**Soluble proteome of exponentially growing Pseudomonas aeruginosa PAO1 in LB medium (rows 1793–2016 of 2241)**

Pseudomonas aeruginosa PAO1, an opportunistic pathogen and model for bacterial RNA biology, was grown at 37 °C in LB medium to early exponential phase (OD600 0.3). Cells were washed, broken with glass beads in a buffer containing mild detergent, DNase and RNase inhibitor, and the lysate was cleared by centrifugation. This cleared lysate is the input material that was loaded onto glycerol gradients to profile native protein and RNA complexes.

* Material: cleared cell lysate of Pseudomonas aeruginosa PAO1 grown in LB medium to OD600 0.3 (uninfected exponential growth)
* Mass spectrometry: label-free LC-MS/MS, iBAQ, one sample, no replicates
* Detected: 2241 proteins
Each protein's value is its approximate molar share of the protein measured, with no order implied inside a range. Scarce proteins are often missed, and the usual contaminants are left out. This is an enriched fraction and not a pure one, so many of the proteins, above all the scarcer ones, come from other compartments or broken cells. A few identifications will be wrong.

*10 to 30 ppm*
{"symbol": "liuR", "name": "Regulator of liu genes"}
{"symbol": "PA0167", "name": "Probable transcriptional regulator"}
{"symbol": "PA4349", "name": "Acyl-CoA dehydrogenase"}

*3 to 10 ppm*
{"gene": "algW", "name": "Probable periplasmic serine endoprotease DegP-like"}
{"gene": "ambE", "name": "AMB antimetabolite synthetase AmbE"}
{"gene": "bamB", "name": "Outer membrane protein assembly factor BamB"}
{"gene": "bioF", "name": "8-amino-7-oxononanoate synthase"}
{"gene": "ccmA", "name": "Cytochrome c biogenesis ATP-binding export protein CcmA"}
{"gene": "ccmH", "name": "Cytochrome c-type biogenesis protein CcmH"}
{"gene": "ccoP2", "name": "Cbb3-type cytochrome c oxidase subunit"}
{"gene": "cmoM", "name": "tRNA 5-carboxymethoxyuridine methyltransferase"}
{"gene": "cobC", "name": "Threonine-phosphate decarboxylase"}
{"gene": "cobL", "name": "Precorrin-6Y C(5,15)-methyltransferase [decarboxylating]"}
{"gene": "cobP", "name": "Bifunctional adenosylcobalamin biosynthesis protein CobP"}
{"gene": "crfX", "name": "CrfX protein"}
{"gene": "csd", "name": "Probable cysteine desulfurase"}
{"gene": "cysA", "name": "Sulfate/thiosulfate import ATP-binding protein CysA"}
{"gene": "dnr", "name": "Transcriptional regulator Dnr"}
{"gene": "dsbE", "name": "Thiol:disulfide interchange protein DsbE"}
{"gene": "dusB", "name": "tRNA-dihydrouridine synthase B"}
{"gene": "dusC", "name": "tRNA-dihydrouridine(16) synthase"}
{"gene": "fimL", "name": "Scaffold protein FimL"}
{"gene": "fimV", "name": "Motility hub protein FimV"}
{"gene": "flgD", "name": "Basal-body rod modification protein FlgD"}
{"gene": "fliO", "name": "Flagellar protein FliO"}
{"gene": "folE1", "name": "GTP cyclohydrolase 1 1"}
{"gene": "folM", "name": "Dihydromonapterin reductase, FolM"}
{"gene": "fruA", "name": "Phosphotransferase system transporter fructose-specific IIBC component, FruA"}
{"gene": "ftsX", "name": "Cell division protein FtsX"}
{"gene": "glsA", "name": "Glutaminase"}
{"gene": "gmd", "name": "GDP-mannose 4,6-dehydratase"}
{"gene": "hemN", "name": "Oxygen-independent coproporphyrinogen III oxidase"}
{"gene": "hmp", "name": "Flavohemoprotein"}
{"gene": "hutF", "name": "Formimidoylglutamate deiminase"}
{"gene": "hutG", "name": "N-formylglutamate deformylase"}
{"gene": "ilvA2", "name": "L-threonine dehydratase"}
{"gene": "inaA", "name": "InaA protein"}
{"gene": "ldhA", "name": "D-lactate dehydrogenase (Fermentative)"}
{"gene": "liuD", "name": "Biotin carboxylase"}
{"gene": "liuE", "name": "3-hydroxy-3-isohexenylglutaryl-CoA/hydroxy-methylglutaryl-CoA lyase"}
{"gene": "lptA", "name": "1-acyl-sn-glycerol-3-phosphate acyltransferase"}
{"gene": "lptF", "name": "Lipotoxon F, LptF"}
{"gene": "mgtE", "name": "Magnesium transporter MgtE"}
{"gene": "mnmC", "name": "tRNA 5-methylaminomethyl-2-thiouridine biosynthesis bifunctional protein MnmC"}
{"gene": "mraZ", "name": "Transcriptional regulator MraZ"}
{"gene": "mutM", "name": "Formamidopyrimidine-DNA glycosylase"}
{"gene": "nalC", "name": "NalC"}
{"gene": "narL", "name": "Two-component response regulator NarL"}
{"gene": "ndh", "name": "NADH dehydrogenase"}
{"gene": "nirQ", "name": "Denitrification regulatory protein NirQ"}
{"gene": "nuoN", "name": "NADH-quinone oxidoreductase subunit N"}
{"gene": "opr86", "name": "Outer membrane protein assembly factor BamA"}
{"gene": "PA0065", "name": "5'-nucleotidase"}
{"gene": "PA0115", "name": "N-acetyltransferase domain-containing protein"}
{"gene": "PA0118", "name": "2-hydroxychromene-2-carboxylate isomerase"}
{"gene": "PA0126", "name": "Lipoprotein"}
{"gene": "PA0236", "name": "Probable transcriptional regulator"}
{"gene": "PA0290", "name": "Diguanylate cyclase"}
{"gene": "PA0305", "name": "Penicillin acylase family protein"}
{"gene": "PA0319", "name": "DNA-binding protein"}
{"gene": "PA0361", "name": "Probable gamma-glutamyltranspeptidase"}
{"gene": "PA0367", "name": "Probable transcriptional regulator"}
{"gene": "PA0369", "name": "Uncharacterized protein"}
{"gene": "PA0386", "name": "Heme chaperone HemW"}
{"gene": "PA0418", "name": "Uncharacterized protein"}
{"gene": "PA0473", "name": "Probable glutathione S-transferase"}
{"gene": "PA0547", "name": "Probable transcriptional regulator"}
{"gene": "PA0605", "name": "Probable permease of ABC transporter"}
{"gene": "PA0622", "name": "Probable bacteriophage protein"}
{"gene": "PA0623", "name": "Probable bacteriophage protein"}
{"gene": "PA0715", "name": "Reverse transcriptase domain-containing protein"}
{"gene": "PA0746", "name": "Probable acyl-CoA dehydrogenase"}
{"gene": "PA0756", "name": "Probable two-component response regulator"}
{"gene": "PA0769", "name": "DUF4845 domain-containing protein"}
{"gene": "PA0793", "name": "2-methylaconitate cis-trans isomerase PrpF"}
{"gene": "PA0804", "name": "Probable oxidoreductase"}
{"gene": "PA0851", "name": "PALP domain-containing protein"}
{"gene": "PA0906", "name": "Probable transcriptional regulator"}
{"gene": "PA0941", "name": "Thioredoxin-like_fold domain-containing protein"}
{"gene": "PA0991", "name": "HPt domain-containing protein"}
{"gene": "PA1062", "name": "N-acetyltransferase domain-containing protein"}
{"gene": "PA1065", "name": "DUF488 domain-containing protein"}
{"gene": "PA1103", "name": "Probable flagellar assembly protein"}
{"gene": "PA1164", "name": "ThiF domain-containing protein"}
{"gene": "PA1216", "name": "Methyltransf_25 domain-containing protein"}
{"gene": "PA1269", "name": "Probable transcriptional regulator"}
{"gene": "PA1274", "name": "Nitroreductase domain-containing protein"}
{"gene": "PA1285", "name": "Probable transcriptional regulator"}
{"gene": "PA1299", "name": "UPF0260 protein PA1299"}
{"gene": "PA1324", "name": "Carboxypeptidase regulatory-like domain-containing protein"}
{"gene": "PA1358", "name": "3-dmu-9_3-mt domain-containing protein"}
{"gene": "PA1367", "name": "PhzF family phenazine biosynthesis protein"}
{"gene": "PA1403", "name": "Probable transcriptional regulator"}
{"gene": "PA1407", "name": "Methyltrans_SAM domain-containing protein"}
{"gene": "PA1463", "name": "CheW-like domain-containing protein"}
{"gene": "PA1492", "name": "DUF1937 domain-containing protein"}
{"gene": "PA1495", "name": "N-methyl-d-aspartate receptor nmdar2c subunit"}
{"gene": "PA1576", "name": "Probable 3-hydroxyisobutyrate dehydrogenase"}
{"gene": "PA1594", "name": "4HBT domain-containing protein"}
{"gene": "PA1640", "name": "PNPLA domain-containing protein"}
{"gene": "PA1741", "name": "Glutaredoxin domain-containing protein"}
{"gene": "PA1753", "name": "Usp domain-containing protein"}
{"gene": "PA1788", "name": "DUF1289 domain-containing protein"}
{"gene": "PA1791", "name": "PHB domain-containing protein"}
{"gene": "PA1825", "name": "Transmembrane protein"}
{"gene": "PA1832", "name": "Probable protease"}
{"gene": "PA2010", "name": "Probable transcriptional regulator"}
{"gene": "PA2019", "name": "Resistance-Nodulation-Cell Division (RND) multidrug efflux membrane fusion protein"}
{"gene": "PA2020", "name": "Probable transcriptional regulator"}
{"gene": "PA2021", "name": "DUF3203 family protein"}
{"gene": "PA2040", "name": "Probable glutamine synthetase"}
{"gene": "PA2196", "name": "Probable transcriptional regulator"}
{"gene": "PA2223", "name": "Pesticin domain-containing protein"}
{"gene": "PA2309", "name": "ABC transporter substrate-binding protein"}
{"gene": "PA2317", "name": "Probable oxidoreductase"}
{"gene": "PA2471", "name": "FAA_hydrolase domain-containing protein"}
{"gene": "PA2481", "name": "Cytochrome c domain-containing protein"}
{"gene": "PA2594", "name": "PBPb domain-containing protein"}
{"gene": "PA2665", "name": "Probable transcriptional regulator"}
{"gene": "PA2683", "name": "Probable serine/threonine dehydratase, degradative"}
{"gene": "PA2692", "name": "Probable transcriptional regulator"}
{"gene": "PA2720", "name": "Uncharacterized protein"}
{"gene": "PA2730", "name": "HrgA protein"}
{"gene": "PA2760", "name": "Probable outer membrane protein"}
{"gene": "PA2801", "name": "Acyl-CoA thioesterase"}
{"gene": "PA2820", "name": "Uncharacterized protein"}
{"gene": "PA2821", "name": "Probable glutathione S-transferase"}
{"gene": "PA2829", "name": "Uncharacterized protein"}
{"gene": "PA2875", "name": "AAA family ATPase"}
{"gene": "PA2906", "name": "Probable oxidoreductase"}
{"gene": "PA2954", "name": "DUF1285 domain-containing protein"}
{"gene": "PA3020", "name": "Probable soluble lytic transglycosylase"}
{"gene": "PA3034", "name": "Probable transcriptional regulator"}
{"gene": "PA3047", "name": "Probable D-alanyl-D-alanine carboxypeptidase"}
{"gene": "PA3052", "name": "Uncharacterized protein"}
{"gene": "PA3056", "name": "HTH cro/C1-type domain-containing protein"}
{"gene": "PA3087", "name": "Metallophos domain-containing protein"}
{"gene": "PA3093", "name": "CN hydrolase domain-containing protein"}
{"gene": "PA3200", "name": "POLIIIAc domain-containing protein"}
{"gene": "PA3204", "name": "Probable two-component response regulator"}
{"gene": "PA3226", "name": "Probable hydrolase"}
{"gene": "PA3301", "name": "Hydrolase_4 domain-containing protein"}
{"gene": "PA3331", "name": "Cytochrome P450"}
{"gene": "PA3414", "name": "Secreted protein"}
{"gene": "PA3415", "name": "Dihydrolipoamide acetyltransferase component of pyruvate dehydrogenase complex"}
{"gene": "PA3468", "name": "Mechanosensing system component YbdG"}
{"gene": "PA3606", "name": "tRNA-uridine aminocarboxypropyltransferase"}
{"gene": "PA3682", "name": "Isocitrate lyase/phosphoenolpyruvate mutase family protein"}
{"gene": "PA3689", "name": "Probable transcriptional regulator"}
{"gene": "PA3696", "name": "TIGR00266 family protein"}
{"gene": "PA3699", "name": "Probable transcriptional regulator"}
{"gene": "PA3715", "name": "Multidrug ABC transporter ATPase"}
{"gene": "PA3728", "name": "AAA family ATPase"}
{"gene": "PA3759", "name": "Probable aminotransferase"}
{"gene": "PA3787", "name": "M23 family metallopeptidase"}
{"gene": "PA3828", "name": "Lipopolysaccharide export system permease protein LptF"}
{"gene": "PA3850", "name": "DUF1963 domain-containing protein"}
{"gene": "PA3938", "name": "Probable periplasmic taurine-binding protein"}
{"gene": "PA4222", "name": "Probable ATP-binding component of ABC transporter"}
{"gene": "PA4278", "name": "SPOR domain-containing protein"}
{"gene": "PA4340", "name": "YceI domain-containing protein"}
{"gene": "PA4345", "name": "YceI domain-containing protein"}
{"gene": "PA4373", "name": "DUF1513 domain-containing protein"}
{"gene": "PA4381", "name": "Probable two-component response regulator"}
{"gene": "PA4387", "name": "Membrane protein FxsA"}
{"gene": "PA4399", "name": "Corrinoid adenosyltransferase"}
{"gene": "PA4518", "name": "VOC domain-containing protein"}
{"gene": "PA4533", "name": "FAD/FMN-containing dehydrogenase"}
{"gene": "PA4571", "name": "Probable cytochrome c"}
{"gene": "PA4583", "name": "3-phosphate/5-hydroxy nucleic acid ligase"}
{"gene": "PA4631", "name": "Epimerase domain-containing protein"}
{"gene": "PA4702", "name": "Pentapeptide repeat-containing protein"}
{"gene": "PA4775", "name": "DUF155 domain-containing protein"}
{"gene": "PA4796", "name": "Glycine cleavage system protein H"}
{"gene": "PA4831", "name": "Probable transcriptional regulator"}
{"gene": "PA4843", "name": "Probable two-component response regulator"}
{"gene": "PA4851", "name": "Znf/thioredoxin_put domain-containing protein"}
{"gene": "PA4880", "name": "Probable bacterioferritin"}
{"gene": "PA4887", "name": "Probable major facilitator superfamily (MFS) transporter"}
{"gene": "PA4928", "name": "UPF0313 protein PA4928"}
{"gene": "PA4972", "name": "DUF3298 domain-containing protein"}
{"gene": "PA4974", "name": "Probable outer membrane protein"}
{"gene": "PA5052", "name": "SPOR domain-containing protein"}
{"gene": "PA5061", "name": "Poly(3-hydroxyalkanoate) granule-associated protein PhaI"}
{"gene": "PA5104", "name": "HutD family protein"}
{"gene": "PA5133", "name": "Peptidase_M23 domain-containing protein"}
{"gene": "PA5178", "name": "Potassium binding protein Kbp"}
{"gene": "PA5281", "name": "Probable hydrolase"}
{"gene": "PA5286", "name": "YjbQ family protein"}
{"gene": "PA5309", "name": "Probable oxidoreductase"}
{"gene": "PA5346", "name": "HDOD domain-containing protein"}
{"gene": "PA5423", "name": "DUF3299 domain-containing protein"}
{"gene": "PA5440", "name": "Probable peptidase"}
{"gene": "PA5509", "name": "N-formylglutamate amidohydrolase"}
{"gene": "PA5520", "name": "Tetratricopeptide repeat protein"}
{"gene": "PA5546", "name": "PKS_MT domain-containing protein"}
{"gene": "pabC", "name": "4-amino-4-deoxychorismate lyase"}
{"gene": "pcpS", "name": "4-phosphopantetheinyl transferase EntD"}
{"gene": "pdhA", "name": "Pyruvate dehydrogenase E1 component subunit alpha"}
{"gene": "pdxY", "name": "Pyridoxal kinase PdxY"}
{"gene": "pilW", "name": "Type 4 fimbrial biogenesis protein PilW"}
{"gene": "pilY1", "name": "Type IV pilus biogenesis factor PilY1"}
{"gene": "plsX", "name": "Phosphate acyltransferase"}
{"gene": "popN", "name": "Type III secretion outer membrane protein PopN"}
{"gene": "ppgL", "name": "Periplasmic gluconolactonase, PpgL"}
{"gene": "ppiC1", "name": "Peptidylprolyl isomerase"}
{"gene": "pqsH", "name": "2-heptyl-3-hydroxy-4(1H)-quinolone synthase"}
{"gene": "pslF", "name": "PslF"}
{"gene": "pstC", "name": "Membrane protein component of ABC phosphate transporter"}
{"gene": "pxpA3", "name": "5-oxoprolinase subunit A 3"}
{"gene": "radA", "name": "DNA repair protein RadA"}
{"gene": "rlmM", "name": "Ribosomal RNA large subunit methyltransferase M"}
{"gene": "rpoS", "name": "RNA polymerase sigma factor RpoS"}
{"gene": "rsmJ", "name": "Ribosomal RNA small subunit methyltransferase J"}
{"gene": "senC", "name": "SenC"}
{"gene": "sfsA", "name": "Sugar fermentation stimulation protein homolog"}
{"gene": "sigX", "name": "ECF sigma factor SigX"}
{"gene": "spuF", "name": "Spermidine/putrescine import ATP-binding protein PotA"}
{"gene": "ssuD", "name": "Alkanesulfonate monooxygenase"}
{"gene": "tadA", "name": "tRNA-specific adenosine deaminase"}
{"gene": "tagJ", "name": "Type VI secretion system accessory component TagJ"}
{"gene": "tsi2", "name": "Immune protein Tsi2"}
{"gene": "ubiB", "name": "Probable protein kinase UbiB"}
{"gene": "wzz", "name": "O-antigen chain length regulator"}